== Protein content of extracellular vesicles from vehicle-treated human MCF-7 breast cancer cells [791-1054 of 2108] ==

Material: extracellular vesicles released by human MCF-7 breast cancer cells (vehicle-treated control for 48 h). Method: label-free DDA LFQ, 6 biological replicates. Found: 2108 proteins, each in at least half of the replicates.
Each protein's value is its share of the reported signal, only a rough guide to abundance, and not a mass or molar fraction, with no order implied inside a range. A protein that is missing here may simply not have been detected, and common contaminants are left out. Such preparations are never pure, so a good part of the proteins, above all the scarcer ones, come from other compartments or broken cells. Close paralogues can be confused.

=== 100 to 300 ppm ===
gene,accession,protein name
A1CF,Q9NQ94,APOBEC1 complementation factor
ABI1,Q8IZP0,Abl interactor 1
ACO2,Q99798,"Aconitate hydratase, mitochondrial"
AHCYL1/AHCYL2,O43865,S-adenosylhomocysteine hydrolase-like protein 1
AIMP1,Q12904,Aminoacyl tRNA synthase complex-interacting multifunctional protein 1
AK3,Q9UIJ7,"GTP:AMP phosphotransferase AK3, mitochondrial"
ALDH18A1,P54886,Delta-1-pyrroline-5-carboxylate synthase
ALDH7A1,P49419,Alpha-aminoadipic semialdehyde dehydrogenase
ALDOC,P09972,Fructose-bisphosphate aldolase C
ARF4,P18085,ADP-ribosylation factor 4
ARF5,P84085,ADP-ribosylation factor 5
ARF6,P62330,ADP-ribosylation factor 6
ARPC1A,Q92747,Actin-related protein 2/3 complex subunit 1A
ARPC3,O15145,Actin-related protein 2/3 complex subunit 3
ATL3,Q6DD88,Atlastin-3
ATP5ME,P56385,"ATP synthase F(0) complex subunit e, mitochondrial"
ATP6V0D1,P61421,V-type proton ATPase subunit d 1
BCAS1,O75363,Breast carcinoma-amplified sequence 1
BZW1,Q7L1Q6,eIF5-mimic protein 2
CASK,O14936,Peripheral plasma membrane protein CASK
CBX5,P45973,Chromobox protein homolog 5
CDC42BPB,Q9Y5S2,Serine/threonine-protein kinase MRCK beta
CEACAM6,P40199,Cell adhesion molecule CEACAM6
COPE,O14579,Coatomer subunit epsilon
COX6C,P09669,Cytochrome c oxidase subunit 6C
CRYZ,Q08257,Quinone oxidoreductase
CYC1,P08574,"Cytochrome c1, heme protein, mitochondrial"
DBN1,Q16643,Drebrin
DCTN2,Q13561,Dynactin subunit 2
DDX46,Q7L014,Probable ATP-dependent RNA helicase DDX46
DHRS4,Q9BTZ2,Dehydrogenase/reductase SDR family member 4
DHRS7,Q9Y394,Dehydrogenase/reductase SDR family member 7
DNAJB11,Q9UBS4,DnaJ homolog subfamily B member 11
DNAJC5,Q9H3Z4,DnaJ homolog subfamily C member 5
ECH1,Q13011,"Delta(3,5)-Delta(2,4)-dienoyl-CoA isomerase, mitochondrial"
ELOC,Q15369,Elongin-C
ERH,P84090,Enhancer of rudimentary homolog
ERMP1,Q7Z2K6,Endoplasmic reticulum metallopeptidase 1
ESD,P10768,S-formylglutathione hydrolase
EXOC4,Q96A65,Exocyst complex component 4
F1MLW8,F1MLW8,
FERMT3,Q86UX7,Fermitin family homolog 3
FH,P07954,"Fumarate hydratase, mitochondrial"
GATD3,P0DPI2,"Glutamine amidotransferase-like class 1 domain-containing protein 3, mitochondrial"
GDF15,Q99988,Growth/differentiation factor 15
GGCT,O75223,Gamma-glutamylcyclotransferase
GLA,P06280,Alpha-galactosidase A
GMPS,P49915,GMP synthase [glutamine-hydrolyzing]
GSTK1,Q9Y2Q3,Glutathione S-transferase kappa 1
HEXA,P06865,Beta-hexosaminidase subunit alpha
HM13,Q8TCT9,Signal peptide peptidase
HNRNPR,O43390,Heterogeneous nuclear ribonucleoprotein R
HUWE1,Q7Z6Z7,E3 ubiquitin-protein ligase HUWE1
ITGA2,P17301,Integrin alpha-2
IVD,P26440,"Isovaleryl-CoA dehydrogenase, mitochondrial"
LASP1,Q14847,LIM and SH3 domain protein 1
LIN7C,Q9NUP9,Protein lin-7 homolog C
LMNB2,Q03252,Lamin-B2
LRRC59,Q96AG4,Leucine-rich repeat-containing protein 59
MCM4,P33991,DNA replication licensing factor MCM4
MCM5,P33992,DNA replication licensing factor MCM5
MYO5C,Q9NQX4,Unconventional myosin-Vc
NACA,Q13765,Nascent polypeptide-associated complex subunit alpha
NAMPT,P43490,Nicotinamide phosphoribosyltransferase
NAP1L1,F8VV59,Nucleosome assembly protein 1-like 1
NARS1,O43776,"Asparagine--tRNA ligase, cytoplasmic"
NIPSNAP1,Q9BPW8,Protein NipSnap homolog 1
NMD3,Q96D46,60S ribosomal export protein NMD3
NNT,Q13423,"NAD(P) transhydrogenase, mitochondrial"
PACSIN3,Q9UKS6,Protein kinase C and casein kinase substrate in neurons protein 3
PML,P29590,Protein PML
PPA2,Q9H2U2,"Inorganic pyrophosphatase 2, mitochondrial"
PPP1CA,P62136,Serine/threonine-protein phosphatase PP1-alpha catalytic subunit
PPP2CA,P67775,Serine/threonine-protein phosphatase 2A catalytic subunit alpha isoform
PRDX4,Q13162,Peroxiredoxin-4
PRPF6,O94906,Pre-mRNA-processing factor 6
PURA,Q00577,Transcriptional activator protein Pur-alpha
PURB,Q96QR8,Transcriptional regulator protein Pur-beta
QSOX1,O00391,Sulfhydryl oxidase 1
RAB1B,Q9H0U4,Ras-related protein Rab-1B
RAB3D,O95716,Ras-related protein Rab-3D
RALB,P11234,Ras-related protein Ral-B
RBM25,P49756,RNA-binding protein 25
RDH11,Q8TC12,Retinol dehydrogenase 11
RPL23A,P62750,Large ribosomal subunit protein uL23
RPL24,P83731,Large ribosomal subunit protein eL24
RPL36A/RPL36AL,P83881,Large ribosomal subunit protein eL42
RPS23,P62266,Small ribosomal subunit protein uS12
RRAS2,P62070,Ras-related protein R-Ras2
RRP1,P56182,Ribosomal RNA processing protein 1 homolog A
SARS1,P49591,"Serine--tRNA ligase, cytoplasmic"
SCARB2,Q14108,Lysosome membrane protein 2
SEC13,P55735,Protein SEC13 homolog
SLC25A11,Q02978,Mitochondrial 2-oxoglutarate/malate carrier protein
SLC35F6,Q8N357,Solute carrier family 35 member F6
SLC44A1,Q8WWI5,Choline transporter-like protein 1
SLC7A2,P52569,Cationic amino acid transporter 2
SMPDL3B,Q92485,Acid sphingomyelinase-like phosphodiesterase 3b
SNRPN/SNRPB,P63162,Small nuclear ribonucleoprotein-associated protein N
SNX2,O60749,Sorting nexin-2
SNX6,Q9UNH7,Sorting nexin-6
SORD,Q00796,Sorbitol dehydrogenase
SPCS3,P61009,Signal peptidase complex subunit 3
SRI,P30626,Sorcin
SRP72,O76094,Signal recognition particle subunit SRP72
SRP9,P49458,Signal recognition particle 9 kDa protein
SRRT,Q9BXP5,Serrate RNA effector molecule homolog
SSR4,P51571,Translocon-associated protein subunit delta
ST13/ST13P5/ST13P4,P50502,Hsc70-interacting protein
SUCLG1,P53597,"Succinate--CoA ligase [ADP/GDP-forming] subunit alpha, mitochondrial"
SULF1,Q8IWU6,Extracellular sulfatase Sulf-1
TMED3,Q9Y3Q3,Transmembrane emp24 domain-containing protein 3
TMED9,Q9BVK6,Transmembrane emp24 domain-containing protein 9
TMSB10,P63313,Thymosin beta-10
TNPO1,Q92973,Transportin-1
TSPAN13,O95857,Tetraspanin-13
TSPAN3,O60637,Tetraspanin-3
TUBA4A,P68366,Tubulin alpha-4A chain
UBE2N/UBE2NL,P61088,Ubiquitin-conjugating enzyme E2 N
UBR4,Q5T4S7,E3 ubiquitin-protein ligase UBR4
UNC45A,Q9H3U1,Protein unc-45 homolog A
UQCRH,P07919,"Cytochrome b-c1 complex subunit 6, mitochondrial"
WDR1,O75083,WD repeat-containing protein 1
WDR5,P61964,WD repeat-containing protein 5

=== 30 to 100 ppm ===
symbol,accession,protein name
ACAA2,P42765,"3-ketoacyl-CoA thiolase, mitochondrial"
ACAT1,P24752,"Acetyl-CoA acetyltransferase, mitochondrial"
ADAR,P55265,Double-stranded RNA-specific adenosine deaminase
ALCAM,Q13740,CD166 antigen
ALDH6A1,Q02252,"Methylmalonate-semialdehyde/malonate-semialdehyde dehydrogenase [acylating], mitochondrial"
AP2A2,O94973,AP-2 complex subunit alpha-2
APP,P05067,Amyloid-beta precursor protein
ARPC5,O15511,Actin-related protein 2/3 complex subunit 5
ATAD3A/ATAD3B,Q9NVI7,ATPase family AAA domain-containing protein 3A
ATP5PF,P18859,"ATP synthase peripheral stalk subunit F6, mitochondrial"
BAX,Q07812,Apoptosis regulator BAX
BAZ1B,Q9UIG0,Tyrosine-protein kinase BAZ1B
BMP1,P13497,Bone morphogenetic protein 1
C3,P01024,Complement C3
CAPZA2,P47755,F-actin-capping protein subunit alpha-2
CBS,P35520,Cystathionine beta-synthase
CDIPT,O14735,CDP-diacylglycerol--inositol 3-phosphatidyltransferase
CHMP1A,Q9HD42,Charged multivesicular body protein 1a
CHMP4B,Q9H444,Charged multivesicular body protein 4b
CISD2,Q8N5K1,CDGSH iron-sulfur domain-containing protein 2
CMBL,Q96DG6,Carboxymethylenebutenolidase homolog
COPG2,Q9UBF2,Coatomer subunit gamma-2
COPS4,Q9BT78,COP9 signalosome complex subunit 4
COX7C,P15954,"Cytochrome c oxidase subunit 7C, mitochondrial"
CRABP2,P29373,Cellular retinoic acid-binding protein 2
CSDE1,O75534,Cold shock domain-containing protein E1
CSTF3,Q12996,Cleavage stimulation factor subunit 3
CYB5A,P00167,Cytochrome b5
DDX27,Q96GQ7,Probable ATP-dependent RNA helicase DDX27
DHCR24,Q15392,Delta(24)-sterol reductase
DNAJB1,P25685,DnaJ homolog subfamily B member 1
DPP3,Q9NY33,Dipeptidyl peptidase 3
DRG1,Q9Y295,Developmentally-regulated GTP-binding protein 1
DYNLRB1/DYNLRB2,Q9NP97,Dynein light chain roadblock-type 1
EDC4,Q6P2E9,Enhancer of mRNA-decapping protein 4
EIF2AK2,P19525,"Interferon-induced, double-stranded RNA-activated protein kinase"
EIF4G1,Q04637,Eukaryotic translation initiation factor 4 gamma 1
EIF5,P55010,Eukaryotic translation initiation factor 5
EMC2,Q15006,ER membrane protein complex subunit 2
EMD,P50402,Emerin
EML2,O95834,Echinoderm microtubule-associated protein-like 2
EML4,Q9HC35,Echinoderm microtubule-associated protein-like 4
ERG28,Q9UKR5,Ergosterol biosynthetic protein 28 homolog
ESYT2,A0FGR8,Extended synaptotagmin-2
EVPL,Q92817,Envoplakin
FAF2,Q96CS3,FAS-associated factor 2
FLOT1,O75955,Flotillin-1
FTSJ3,Q8IY81,pre-rRNA 2'-O-ribose RNA methyltransferase FTSJ3
GDPD3,Q7L5L3,Lysophospholipase D GDPD3
GNAQ,P50148,Guanine nucleotide-binding protein G(q) subunit alpha
H2BC26,Q8N257,Histone H2B type 3-B
HADH,Q16836,"Hydroxyacyl-coenzyme A dehydrogenase, mitochondrial"
HINT1,P49773,Adenosine 5'-monophosphoramidase HINT1
HNRNPAB,Q99729,Heterogeneous nuclear ribonucleoprotein A/B
HNRNPF,P52597,Heterogeneous nuclear ribonucleoprotein F
HNRNPH1,P31943,Heterogeneous nuclear ribonucleoprotein H
HNRNPH2,P55795,Heterogeneous nuclear ribonucleoprotein H2
IDH3B,O43837,"Isocitrate dehydrogenase [NAD] subunit beta, mitochondrial"
IGF2,P01344,Insulin-like growth factor 2
IGF2R,P11717,Cation-independent mannose-6-phosphate receptor
ILF2,Q12905,Interleukin enhancer-binding factor 2
LETM1,O95202,Mitochondrial proton/calcium exchanger protein
LMAN1,P49257,Protein ERGIC-53
LRRC47,Q8N1G4,Leucine-rich repeat-containing protein 47
LSS,P48449,Lanosterol synthase
LUC7L2,Q9Y383,Putative RNA-binding protein Luc7-like 2
MLEC,Q14165,Malectin
MPP7,Q5T2T1,MAGUK p55 subfamily member 7
MPZL1,O95297,Myelin protein zero-like protein 1
MTCH2,Q9Y6C9,Mitochondrial carrier homolog 2
MTREX,P42285,Exosome RNA helicase MTR4
NRAS,P01111,GTPase NRas
NSDHL,Q15738,"Sterol-4-alpha-carboxylate 3-dehydrogenase, decarboxylating"
NUP210,Q8TEM1,Nuclear pore membrane glycoprotein 210
OTUB1,Q96FW1,Ubiquitin thioesterase OTUB1
PCBP2/PCBP3,Q15366,Poly(rC)-binding protein 2
PCMT1,P22061,Protein-L-isoaspartate(D-aspartate) O-methyltransferase
PCYOX1,Q9UHG3,Prenylcysteine oxidase 1
PCYT1A,P49585,Choline-phosphate cytidylyltransferase A
PGRMC2,O15173,Membrane-associated progesterone receptor component 2
PITRM1,Q5JRX3,"Presequence protease, mitochondrial"
PPP3CA,Q08209,Protein phosphatase 3 catalytic subunit alpha
PRKRA,O75569,Interferon-inducible double-stranded RNA-dependent protein kinase activator A
PRR14L,Q5THK1,Protein PRR14L
PSMB9,P28065,Proteasome subunit beta type-9
PSPC1,Q8WXF1,Paraspeckle component 1
PTRH2,Q9Y3E5,"Peptidyl-tRNA hydrolase 2, mitochondrial"
PYCR3,Q53H96,Pyrroline-5-carboxylate reductase 3
QDPR,P09417,Dihydropteridine reductase
RAB13,P51153,Ras-related protein Rab-13
RAB22A,Q9UL26,Ras-related protein Rab-22A
RAB27B,O00194,Ras-related protein Rab-27B
RAB6A,P20340,Ras-related protein Rab-6A
RANBP1,P43487,Ran-specific GTPase-activating protein
RAP1A,P62834,Ras-related protein Rap-1A
RCC2,Q9P258,Protein RCC2
RCN1,Q15293,Reticulocalbin-1
RHOC,P08134,Rho-related GTP-binding protein RhoC
RIGI,O95786,Antiviral innate immune response receptor RIG-I
RPL36,Q9Y3U8,Large ribosomal subunit protein eL36
RPL37A/RPL37AP8,P61513,Large ribosomal subunit protein eL43
RPS27,P42677,Small ribosomal subunit protein eS27
SCIN,Q9Y6U3,Scinderin
SCP2,P22307,Sterol carrier protein 2
SCRIB,Q14160,Protein scribble homolog
SDCBP,O00560,Syntenin-1
SEC24C,P53992,Protein transport protein Sec24C
SEMA3B,Q13214,Semaphorin-3B
SF3A1,Q15459,Splicing factor 3A subunit 1
SF3A2,Q15428,Splicing factor 3A subunit 2
SLC1A4,P43007,Neutral amino acid transporter A
SLC39A6,Q13433,Zinc transporter ZIP6
SPCS2,Q15005,Signal peptidase complex subunit 2
SQOR,Q9Y6N5,"Sulfide:quinone oxidoreductase, mitochondrial"
SRSF9,Q13242,Serine/arginine-rich splicing factor 9
STRAP,Q9Y3F4,Serine-threonine kinase receptor-associated protein
STT3A,P46977,Dolichyl-diphosphooligosaccharide--protein glycosyltransferase subunit STT3A
SUCLA2,Q9P2R7,"Succinate--CoA ligase [ADP-forming] subunit beta, mitochondrial"
SULT2B1,O00204,Sulfotransferase 2B1
SYPL1,Q16563,Synaptophysin-like protein 1
TAPBP,O15533,Tapasin
TCOF1,Q13428,Treacle protein
TGFBI,Q15582,Transforming growth factor-beta-induced protein ig-h3
TIMM9,Q9Y5J7,Mitochondrial import inner membrane translocase subunit Tim9
TM9SF2,Q99805,Transmembrane 9 superfamily member 2
TMED2,Q15363,Transmembrane emp24 domain-containing protein 2
TNFRSF11B,O00300,Tumor necrosis factor receptor superfamily member 11B
TOMM40,O96008,Mitochondrial import receptor subunit TOM40 homolog
TRNT1,Q96Q11,"CCA tRNA nucleotidyltransferase 1, mitochondrial"
TSPAN14,Q8NG11,Tetraspanin-14
TSPAN15,O95858,Tetraspanin-15
TXN,P10599,Thioredoxin
U2AF2,P26368,Splicing factor U2AF 65 kDa subunit
UBE2Z,Q9H832,Ubiquitin-conjugating enzyme E2 Z
UFL1,O94874,E3 UFM1-protein ligase 1
UQCRB,P14927,Cytochrome b-c1 complex subunit 7
VBP1,P61758,Prefoldin subunit 3
VPS26A,O75436,Vacuolar protein sorting-associated protein 26A
VPS29,Q9UBQ0,Vacuolar protein sorting-associated protein 29
ZMPSTE24,O75844,CAAX prenyl protease 1 homolog